**TG 17:0_18:2_18:2**

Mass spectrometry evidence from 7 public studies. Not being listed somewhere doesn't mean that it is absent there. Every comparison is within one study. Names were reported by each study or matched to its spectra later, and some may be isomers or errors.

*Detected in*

bone (Homo sapiens) | 1 study
blood plasma (Homo sapiens) | 1 study
liver (Mus musculus) | 1 study
white adipose tissue (Mus musculus) | 1 study
retina (Mus musculus) | 1 study
blood plasma (Mus musculus) | 1 study
pancreatic tumor cancer cells (Mus musculus) | 1 study

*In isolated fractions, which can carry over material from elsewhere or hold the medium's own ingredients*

blood plasma, lipoprotein fractions (Mus musculus) | 1 study

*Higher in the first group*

Alport syndrome vs healthy control, in blood plasma of adult human donors: 1.5× (n=20)
diabetic kidney disease vs healthy control, in blood plasma of adult human donors: 1.7× (n=15)